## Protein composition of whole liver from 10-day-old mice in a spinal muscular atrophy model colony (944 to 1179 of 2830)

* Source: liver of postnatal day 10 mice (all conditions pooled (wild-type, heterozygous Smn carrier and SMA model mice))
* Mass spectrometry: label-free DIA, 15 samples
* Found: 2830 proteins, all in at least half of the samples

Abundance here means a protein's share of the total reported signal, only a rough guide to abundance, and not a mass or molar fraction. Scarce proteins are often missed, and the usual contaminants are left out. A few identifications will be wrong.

944. Ubxn1 – UBX domain-containing protein 1 [Q922Y1]; 0.014%
945. Kng1 – Kininogen-1 [O08677]; 0.014%
946. Cda – Cytidine deaminase [P56389]; 0.014%
947. Lactb2 – Endoribonuclease LACTB2 [Q99KR3]; 0.014%
948. Ddx19a – ATP-dependent RNA helicase DDX19A [Q61655]; 0.014%
949. Sf3b3 – Splicing factor 3B subunit 3 [Q921M3]; 0.014%
950. Nqo2 – Ribosyldihydronicotinamide dehydrogenase [quinone] [Q9JI75]; 0.014%
951. Tmed9 – Transmembrane emp24 domain-containing protein 9 [Q99KF1]; 0.014%
952. Mogs – Mannosyl-oligosaccharide glucosidase [Q80UM7]; 0.014%
953. Tmed4 – Transmembrane emp24 domain-containing protein 4 [Q8R1V4]; 0.013%
954. Nucb1 – Nucleobindin-1 [Q02819]; 0.013%
955. Magoh/Magohb – Protein mago nashi homolog [P61327]; 0.013%
956. Ap2b1 – AP-2 complex subunit beta [Q9DBG3]; 0.013%
957. Psmd1 – 26S proteasome non-ATPase regulatory subunit 1 [Q3TXS7]; 0.013%
958. Stom – Stomatin [P54116]; 0.013%
959. Dnm1l – Dynamin-1-like protein [Q8K1M6]; 0.013%
960. Clic1 – Chloride intracellular channel protein 1 [Q9Z1Q5]; 0.013%
961. Tpm3 – Tropomyosin alpha-3 chain [P21107]; 0.013%
962. Snrnp70 – U1 small nuclear ribonucleoprotein 70 kDa [Q62376]; 0.013%
963. Fahd1 – Oxaloacetate tautomerase FAHD1, mitochondrial [Q8R0F8]; 0.013%
964. Psmc3 – 26S proteasome regulatory subunit 6A [O88685]; 0.013%
965. Bub3 – Mitotic checkpoint protein BUB3 [Q9WVA3]; 0.013%
966. Mix23 – Protein MIX23 [Q8R3Q6]; 0.013%
967. Urad – 2-oxo-4-hydroxy-4-carboxy-5-ureidoimidazoline decarboxylase [Q283N4]; 0.013%
968. Mapk9 – Mitogen-activated protein kinase 9 [Q9WTU6]; 0.013%
969. Kras – GTPase KRas [P32883]; 0.013%
970. Ctps2 – CTP synthase 2 [P70303]; 0.013%
971. Pdhx – Pyruvate dehydrogenase protein X component, mitochondrial [Q8BKZ9]; 0.013%
972. Psmd2 – 26S proteasome non-ATPase regulatory subunit 2 [Q8VDM4]; 0.013%
973. Pycr3 – Pyrroline-5-carboxylate reductase 3 [Q9DCC4]; 0.013%
974. Ppa2 – Inorganic pyrophosphatase 2, mitochondrial [Q91VM9]; 0.013%
975. Mybbp1a – Myb-binding protein 1A [Q7TPV4]; 0.013%
976. Sgta – Small glutamine-rich tetratricopeptide repeat-containing protein alpha [Q8BJU0]; 0.013%
977. Copz1 – Coatomer subunit zeta-1 [P61924]; 0.013%
978. Set – Protein SET [Q9EQU5]; 0.013%
979. Gldc – Glycine dehydrogenase (decarboxylating), mitochondrial [Q91W43]; 0.013%
980. Hdhd3 – Haloacid dehalogenase-like hydrolase domain-containing protein 3 [Q9CYW4]; 0.013%
981. Manf – Mesencephalic astrocyte-derived neurotrophic factor [Q9CXI5]; 0.013%
982. Rhot1 – Mitochondrial Rho GTPase 1 [Q8BG51]; 0.013%
983. Mpc1 – Mitochondrial pyruvate carrier 1 [P63030]; 0.013%
984. Uchl5 – Ubiquitin carboxyl-terminal hydrolase isozyme L5 [Q9WUP7]; 0.013%
985. Eif3f – Eukaryotic translation initiation factor 3 subunit F [Q9DCH4]; 0.013%
986. Gdi1 – Rab GDP dissociation inhibitor alpha [P50396]; 0.013%
987. Pcyt1a – Choline-phosphate cytidylyltransferase A [P49586]; 0.013%
988. Pfdn1 – Prefoldin subunit 1 [Q9CWM4]; 0.013%
989. Ptgr2 – Prostaglandin reductase 2 [Q8VDQ1]; 0.013%
990. U2af1 – Splicing factor U2AF 35 kDa subunit [Q9D883]; 0.013%
991. Sec24a – Protein transport protein Sec24A [Q3U2P1]; 0.013%
992. Qars1 – Glutamine--tRNA ligase [Q8BML9]; 0.013%
993. Ctsa – Lysosomal protective protein [P16675]; 0.013%
994. Snu13 – NHP2-like protein 1 [Q9D0T1]; 0.013%
995. Sephs1 – Selenide, water dikinase 1 [Q8BH69]; 0.013%
996. Psme2 – Proteasome activator complex subunit 2 [P97372]; 0.013%
997. Iars2 – Isoleucine--tRNA ligase, mitochondrial [Q8BIJ6]; 0.013%
998. Bag6 – Large proline-rich protein BAG6 [Q9Z1R2]; 0.013%
999. Actr1a – Alpha-centractin [P61164]; 0.013%
1000. Ndufa9 – NADH dehydrogenase [ubiquinone] 1 alpha subcomplex subunit 9, mitochondrial [Q9DC69]; 0.013%
1001. Pla2g12b – Group XIIB secretory phospholipase A2-like protein [Q99P27]; 0.013%
1002. Anxa1 – Annexin A1 [P10107]; 0.012%
1003. Pdcd5 – Programmed cell death protein 5 [P56812]; 0.012%
1004. Hsd17b12 – Very-long-chain 3-oxoacyl-CoA reductase [O70503]; 0.012%
1005. Mlycd – Malonyl-CoA decarboxylase, mitochondrial [Q99J39]; 0.012%
1006. Rpl19 – Large ribosomal subunit protein eL19 [P84099]; 0.012%
1007. Des – Desmin [P31001]; 0.012%
1008. Rbbp4 – Histone-binding protein RBBP4 [Q60972]; 0.012%
1009. Alcam – CD166 antigen [Q61490]; 0.012%
1010. Psmc2 – 26S proteasome regulatory subunit 7 [P46471]; 0.012%
1011. Pbld2 – Phenazine biosynthesis-like domain-containing protein 2 [Q9CXN7]; 0.012%
1012. Csde1 – Cold shock domain-containing protein E1 [Q91W50]; 0.012%
1013. Entpd5 – Ectonucleoside triphosphate diphosphohydrolase 5 [Q9WUZ9]; 0.012%
1014. Ppat – Amidophosphoribosyltransferase [Q8CIH9]; 0.012%
1015. Impdh2 – Inosine-5'-monophosphate dehydrogenase 2 [P24547]; 0.012%
1016. Sri – Sorcin [Q6P069]; 0.012%
1017. Ube2m – NEDD8-conjugating enzyme Ubc12 [P61082]; 0.012%
1018. Pcyox1 – Prenylcysteine oxidase 1 [Q9CQF9]; 0.012%
1019. Rps10 – Small ribosomal subunit protein eS10 [P63325]; 0.012%
1020. Casp6 – Caspase-6 [O08738]; 0.012%
1021. Ddx1 – ATP-dependent RNA helicase DDX1 [Q91VR5]; 0.012%
1022. Blmh – Bleomycin hydrolase [Q8R016]; 0.012%
1023. Col14a1 – Collagen alpha-1(XIV) chain [Q80X19]; 0.012%
1024. Slc25a4 – ADP/ATP translocase 1 [P48962]; 0.012%
1025. Apmap – Adipocyte plasma membrane-associated protein [Q9D7N9]; 0.012%
1026. Plpbp – Pyridoxal phosphate homeostasis protein [Q9Z2Y8]; 0.012%
1027. Ugdh – UDP-glucose 6-dehydrogenase [O70475]; 0.012%
1028. Cd44 – CD44 antigen [P15379]; 0.012%
1029. Marcksl1 – MARCKS-related protein [P28667]; 0.012%
1030. Mcm4 – DNA replication licensing factor MCM4 [P49717]; 0.012%
1031. Tmod3 – Tropomodulin-3 [Q9JHJ0]; 0.012%
1032. Hexb – Beta-hexosaminidase subunit beta [P20060]; 0.012%
1033. Nap1l4 – Nucleosome assembly protein 1-like 4 [Q78ZA7]; 0.012%
1034. Dctn2 – Dynactin subunit 2 [Q99KJ8]; 0.012%
1035. Abcc6 – ATP-binding cassette sub-family C member 6 [Q9R1S7]; 0.012%
1036. Pals2 – Protein PALS2 [Q9JLB0]; 0.012%
1037. Septin7 – Septin-7 [O55131]; 0.012%
1038. Ca5a – Carbonic anhydrase 5A, mitochondrial [P23589]; 0.012%
1039. Tpm4 – Tropomyosin alpha-4 chain [Q6IRU2]; 0.012%
1040. Iars1 – Isoleucine--tRNA ligase, cytoplasmic [Q8BU30]; 0.012%
1041. Dera – Deoxyribose-phosphate aldolase [Q91YP3]; 0.012%
1042. Clybl – Citramalyl-CoA lyase, mitochondrial [Q8R4N0]; 0.012%
1043. Sec23ip – SEC23-interacting protein [Q6NZC7]; 0.012%
1044. Snx5 – Sorting nexin-5 [Q9D8U8]; 0.012%
1045. Glrx – Glutaredoxin-1 [Q9QUH0]; 0.012%
1046. Hnrnpab – Heterogeneous nuclear ribonucleoprotein A/B [Q99020]; 0.012%
1047. Cotl1 – Coactosin-like protein [Q9CQI6]; 0.012%
1048. Samhd1 – Deoxynucleoside triphosphate triphosphohydrolase SAMHD1 [Q60710]; 0.012%
1049. Mccc2 – Methylcrotonoyl-CoA carboxylase beta chain, mitochondrial [Q3ULD5]; 0.012%
1050. Slirp – SRA stem-loop-interacting RNA-binding protein, mitochondrial [Q9D8T7]; 0.012%
1051. Nt5c – 5'(3')-deoxyribonucleotidase, cytosolic type [Q9JM14]; 0.012%
1052. Erlin2 – Erlin-2 [Q8BFZ9]; 0.012%
1053. Eif4g1 – Eukaryotic translation initiation factor 4 gamma 1 [Q6NZJ6]; 0.012%
1054. Gale – UDP-glucose 4-epimerase [Q8R059]; 0.012%
1055. Pgrmc2 – Membrane-associated progesterone receptor component 2 [Q80UU9]; 0.012%
1056. Prrc1 – Protein PRRC1 [Q3UPH1]; 0.012%
1057. Tfam – Transcription factor A, mitochondrial [P40630]; 0.012%
1058. Bola1 – BolA-like protein 1 [Q9D8S9]; 0.012%
1059. Snrpf – Small nuclear ribonucleoprotein F [P62307]; 0.012%
1060. Apool – MICOS complex subunit Mic27 [Q78IK4]; 0.012%
1061. Vdac3 – Non-selective voltage-gated ion channel VDAC3 [Q60931]; 0.012%
1062. Cyp8b1 – 7-alpha-hydroxycholest-4-en-3-one 12-alpha-hydroxylase [O88962]; 0.012%
1063. Acaca – Acetyl-CoA carboxylase 1 [Q5SWU9]; 0.012%
1064. Inmt – Indolethylamine N-methyltransferase [P40936]; 0.011%
1065. Igf2 – Insulin-like growth factor 2 [P09535]; 0.011%
1066. Akr1c18 – Aldo-keto reductase family 1 member C18 [Q8K023]; 0.011%
1067. Ufm1 – Ubiquitin-fold modifier 1 [P61961]; 0.011%
1068. Ppp2cb/Ppp2ca – Serine/threonine-protein phosphatase 2A catalytic subunit beta isoform [P62715]; 0.011%
1069. Eftud2 – 116 kDa U5 small nuclear ribonucleoprotein component [O08810]; 0.011%
1070. Snrpa – U1 small nuclear ribonucleoprotein A [Q62189]; 0.011%
1071. Aox3 – Aldehyde oxidase 3 [G3X982]; 0.011%
1072. Eif4e – Eukaryotic translation initiation factor 4E [P63073]; 0.011%
1073. Dnajb11 – DnaJ homolog subfamily B member 11 [Q99KV1]; 0.011%
1074. Tmem205 – Transmembrane protein 205 [Q91XE8]; 0.011%
1075. Bcap31 – B-cell receptor-associated protein 31 [Q61335]; 0.011%
1076. Mcm3 – DNA replication licensing factor MCM3 [P25206]; 0.011%
1077. Galt – Galactose-1-phosphate uridylyltransferase [Q03249]; 0.011%
1078. Dpp3 – Dipeptidyl peptidase 3 [Q99KK7]; 0.011%
1079. Fermt3 – Fermitin family homolog 3 [Q8K1B8]; 0.011%
1080. Eif4a2 – Eukaryotic initiation factor 4A-II [P10630]; 0.011%
1081. Lum – Lumican [P51885]; 0.011%
1082. Fdxr – NADPH:adrenodoxin oxidoreductase, mitochondrial [Q61578]; 0.011%
1083. Plg – Plasminogen [P20918]; 0.011%
1084. Cse1l – Exportin-2 [Q9ERK4]; 0.011%
1085. Lyz2 – Lysozyme C-2 [P08905]; 0.011%
1086. Abcb11 – Bile salt export pump [Q9QY30]; 0.011%
1087. Ces2c – Acylcarnitine hydrolase [Q91WG0]; 0.011%
1088. Fahd2a – Oxaloacetate tautomerase Fahd2a, mitochondrial [Q3TC72]; 0.011%
1089. Timm17b – Mitochondrial import inner membrane translocase subunit Tim17-B [Q9Z0V7]; 0.011%
1090. Dnaja3 – DnaJ homolog subfamily A member 3, mitochondrial [Q99M87]; 0.011%
1091. Mecr – Enoyl-[acyl-carrier-protein] reductase, mitochondrial [Q9DCS3]; 0.011%
1092. Rab2a – Ras-related protein Rab-2A [P53994]; 0.011%
1093. Slc25a11 – Mitochondrial 2-oxoglutarate/malate carrier protein [Q9CR62]; 0.011%
1094. Lgals3bp – Galectin-3-binding protein [Q07797]; 0.011%
1095. Pdxdc1 – Pyridoxal-dependent decarboxylase domain-containing protein 1 [Q99K01]; 0.011%
1096. Plin3 – Perilipin-3 [Q9DBG5]; 0.011%
1097. Hrg – Histidine-rich glycoprotein [Q9ESB3]; 0.011%
1098. Gphn – Gephyrin [Q8BUV3]; 0.011%
1099. Isoc1 – Isochorismatase domain-containing protein 1 [Q91V64]; 0.011%
1100. Ctnnd1 – Catenin delta-1 [P30999]; 0.011%
1101. Itgb1 – Integrin beta-1 [P09055]; 0.011%
1102. Cpne1 – Copine-1 [Q8C166]; 0.011%
1103. Slc25a1 – Tricarboxylate transport protein, mitochondrial [Q8JZU2]; 0.011%
1104. Bola2 – BolA-like protein 2 [Q8BGS2]; 0.011%
1105. Luc7l2 – Putative RNA-binding protein Luc7-like 2 [Q7TNC4]; 0.011%
1106. Mccc1 – Methylcrotonoyl-CoA carboxylase subunit alpha, mitochondrial [Q99MR8]; 0.011%
1107. Dnaja2 – DnaJ homolog subfamily A member 2 [Q9QYJ0]; 0.011%
1108. Ddx6 – Probable ATP-dependent RNA helicase DDX6 [P54823]; 0.011%
1109. Iyd – Iodotyrosine deiodinase 1 [Q9DCX8]; 0.011%
1110. Pmpca – Mitochondrial-processing peptidase subunit alpha [Q9DC61]; 0.011%
1111. Fggy – FGGY carbohydrate kinase domain-containing protein [A2AJL3]; 0.011%
1112. Mthfd1l – Monofunctional C1-tetrahydrofolate synthase, mitochondrial [Q3V3R1]; 0.011%
1113. Cdc37 – Hsp90 co-chaperone Cdc37 [Q61081]; 0.011%
1114. Hspg2 – Basement membrane-specific heparan sulfate proteoglycan core protein [Q05793]; 0.011%
1115. Rab6a – Ras-related protein Rab-6A [P35279]; 0.011%
1116. Lman2 – Vesicular integral-membrane protein VIP36 [Q9DBH5]; 0.011%
1117. Cyp2c70 – Cytochrome P450 2C70 [Q91W64]; 0.011%
1118. Steap4 – Metalloreductase STEAP4 [Q923B6]; 0.011%
1119. Itih4 – Inter alpha-trypsin inhibitor, heavy chain 4 [A6X935]; 0.011%
1120. Pfkl – ATP-dependent 6-phosphofructokinase, liver type [P12382]; 0.011%
1121. Map2k2 – Dual specificity mitogen-activated protein kinase kinase 2 [Q63932]; 0.011%
1122. Ube2n – Ubiquitin-conjugating enzyme E2 N [P61089]; 0.011%
1123. Ppp1r7 – Protein phosphatase 1 regulatory subunit 7 [Q3UM45]; 0.011%
1124. Atp1b1 – Sodium/potassium-transporting ATPase subunit beta-1 [P14094]; 0.011%
1125. Upf1 – Regulator of nonsense transcripts 1 [Q9EPU0]; 0.011%
1126. Nasp – Nuclear autoantigenic sperm protein [Q99MD9]; 0.011%
1127. Eif3e – Eukaryotic translation initiation factor 3 subunit E [P60229]; 0.011%
1128. Rnps1 – RNA-binding protein with serine-rich domain 1 [Q99M28]; 0.011%
1129. Vapa – Vesicle-associated membrane protein-associated protein A [Q9WV55]; 0.01%
1130. Igf2bp3 – Insulin-like growth factor 2 mRNA-binding protein 3 [Q9CPN8]; 0.01%
1131. Serpinb6 – Serpin B6 [Q60854]; 0.01%
1132. Sacm1l – Phosphatidylinositol-3-phosphatase SAC1 [Q9EP69]; 0.01%
1133. Vtn – Vitronectin [P29788]; 0.01%
1134. Faah – Fatty-acid amide hydrolase 1 [O08914]; 0.01%
1135. Gpd2 – Glycerol-3-phosphate dehydrogenase, mitochondrial [Q64521]; 0.01%
1136. Acsm5 – Acyl-coenzyme A synthetase ACSM5, mitochondrial [Q8BGA8]; 0.01%
1137. Tars1 – Threonine--tRNA ligase 1, cytoplasmic [Q9D0R2]; 0.01%
1138. Afmid – Kynurenine formamidase [Q8K4H1]; 0.01%
1139. Hras – GTPase HRas [Q61411]; 0.01%
1140. Prkar1a – cAMP-dependent protein kinase type I-alpha regulatory subunit [Q9DBC7]; 0.01%
1141. FAM120A – Constitutive coactivator of PPAR-gamma-like protein 1 [Q6A0A9]; 0.01%
1142. Itpa – Inosine triphosphate pyrophosphatase [Q9D892]; 0.01%
1143. Yars1 – Tyrosine--tRNA ligase, cytoplasmic [Q91WQ3]; 0.01%
1144. Nln – Neurolysin, mitochondrial [Q91YP2]; 0.01%
1145. Ehd3 – EH domain-containing protein 3 [Q9QXY6]; 0.01%
1146. Raver1 – Ribonucleoprotein PTB-binding 1 [Q9CW46]; 0.01%
1147. Ppp1ca – Serine/threonine-protein phosphatase PP1-alpha catalytic subunit [P62137]; 0.01%
1148. Mapk1 – Mitogen-activated protein kinase 1 [P63085]; 0.01%
1149. Septin9 – Septin-9 [Q80UG5]; 0.01%
1150. Tpmt – Thiopurine S-methyltransferase [O55060]; 0.01%
1151. Myo1c – Unconventional myosin-Ic [Q9WTI7]; 0.01%
1152. Acad8 – Isobutyryl-CoA dehydrogenase, mitochondrial [Q9D7B6]; 0.01%
1153. Get3 – ATPase GET3 [O54984]; 0.01%
1154. Timm44 – Mitochondrial import inner membrane translocase subunit TIM44 [O35857]; 0.01%
1155. Stard5 – StAR-related lipid transfer protein 5 [Q9EPQ7]; 0.01%
1156. Ralb – Ras-related protein Ral-B [Q9JIW9]; 0.01%
1157. Prpf19 – Pre-mRNA-processing factor 19 [Q99KP6]; 0.01%
1158. Uqcrb – Cytochrome b-c1 complex subunit 7 [Q9D855]; 0.01%
1159. Urod – Uroporphyrinogen decarboxylase [P70697]; 0.01%
1160. Vps29 – Vacuolar protein sorting-associated protein 29 [Q9QZ88]; 0.01%
1161. Hnrnpul2 – Heterogeneous nuclear ribonucleoprotein U-like protein 2 [Q00PI9]; 0.01%
1162. Ppp6c – Serine/threonine-protein phosphatase 6 catalytic subunit [Q9CQR6]; 0.01%
1163. Tomm70 – Mitochondrial import receptor subunit TOM70 [Q9CZW5]; 0.01%
1164. F2 – Prothrombin [P19221]; 0.01%
1165. Ehd1 – EH domain-containing protein 1 [Q9WVK4]; 0.01%
1166. Ssb – Lupus La protein homolog [P32067]; 0.01%
1167. Blvra – Biliverdin reductase A [Q9CY64]; 0.01%
1168. Ap2m1 – AP-2 complex subunit mu [P84091]; 0.01%
1169. Eif3c – Eukaryotic translation initiation factor 3 subunit C [Q8R1B4]; 0.01%
1170. Mrpl50 – Large ribosomal subunit protein mL50 [Q8VDT9]; 0.0099%
1171. Grn – Progranulin [P28798]; 0.0099%
1172. Rab33b – Ras-related protein Rab-33B [O35963]; 0.0099%, detected in 12 of 15
1173. Lyve1 – Lymphatic vessel endothelial hyaluronic acid receptor 1 [Q8BHC0]; 0.0099%
1174. Pls3 – Plastin-3 [Q99K51]; 0.0099%
1175. Fads2 – Acyl-CoA 6-desaturase [Q9Z0R9]; 0.0099%
1176. Septin11 – Septin-11 [Q8C1B7]; 0.0099%
1177. Anpep – Aminopeptidase N [P97449]; 0.0099%
1178. Tmlhe – Trimethyllysine dioxygenase, mitochondrial [Q91ZE0]; 0.0099%
1179. Gusb – Beta-glucuronidase [P12265]; 0.0099%